# TG 15:0_36:2

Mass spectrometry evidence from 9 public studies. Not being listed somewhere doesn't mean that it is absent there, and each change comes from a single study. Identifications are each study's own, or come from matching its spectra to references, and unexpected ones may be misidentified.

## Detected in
- blood plasma (Homo sapiens); 3 studies
- blood serum (Homo sapiens); 1 study
- adipose stem cells (Homo sapiens); 1 study
- umbilical cord blood plasma (Homo sapiens); 1 study
- MCF-7 cells (Homo sapiens); 1 study
- T-47D cells (Homo sapiens); 1 study
- A549 cells (Homo sapiens); 1 study
- bone marrow-derived macrophages (Mus musculus); 1 study

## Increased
- acetylated LDL preload vs untreated, in bone marrow-derived macrophages from male C57BL/6J mice: 10x (n=4)
- TLR2 ligand (48 h) vs untreated, in bone marrow-derived macrophages from male C57BL/6J mice: 3.8x (n=4)
- TLR3 ligand (48 h) vs untreated, in bone marrow-derived macrophages from male C57BL/6J mice: 20x (n=4)
- TLR4 ligand (48 h) vs untreated, in bone marrow-derived macrophages from male C57BL/6J mice: 52x (n=4); this study has 7 more such comparisons
- TLR3 ligand (24 h) vs untreated, in bone marrow-derived macrophages differentiated in culture from C57BL/6J mice: 1.9x (n=4)
- TLR4 ligand (24 h) vs untreated, in bone marrow-derived macrophages differentiated in culture from C57BL/6J mice: 1.8x (n=4)
- TLR2 ligand (48 h) vs untreated, in bone marrow-derived macrophages differentiated in culture from C57BL/6J mice: 5.4x (n=4)
- TLR3 ligand (48 h) vs untreated, in bone marrow-derived macrophages differentiated in culture from C57BL/6J mice: 11x (n=4); this study has 3 more such comparisons
- TLR2 ligand (48 h) vs untreated, TRIF knockout, in bone marrow-derived macrophages from C57BL/6J mice: quantified only in TRIFKO TLR2 (n=4)
- TLR2 ligand (48 h) vs untreated, in bone marrow-derived macrophages from C57BL/6J mice: 5.1x (n=4)
- TLR3 ligand (48 h) vs untreated, in bone marrow-derived macrophages from C57BL/6J mice: 18x (n=4)
- TLR4 ligand (48 h) vs untreated, in bone marrow-derived macrophages from C57BL/6J mice: 15x (n=4)
- TLR7 ligand (48 h) vs untreated, in bone marrow-derived macrophages from C57BL/6J mice: 23x (n=4); this study has 2 more such comparisons
- interferon-beta vs untreated, in bone marrow-derived macrophages from C57BL/6J mice, wild-type: 1.7x (n=4)
- interferon-gamma vs untreated, in bone marrow-derived macrophages from C57BL/6J mice, wild-type: 2.9x (n=4)
- TLR3 ligand vs untreated, in bone marrow-derived macrophages from C57BL/6J mice, wild-type: 6.3x (n=4)
- TLR4 ligand vs untreated, in bone marrow-derived macrophages from C57BL/6J mice, wild-type: 10x (n=4); this study has 4 more such comparisons
- giredestrant plus palbociclib (7 days) vs DMSO, in human MCF-7 breast cancer cells: 2.6x (n=4)

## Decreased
- giredestrant plus palbociclib (7 days) vs DMSO, in human T-47D breast cancer cells: 2.1x (n=4)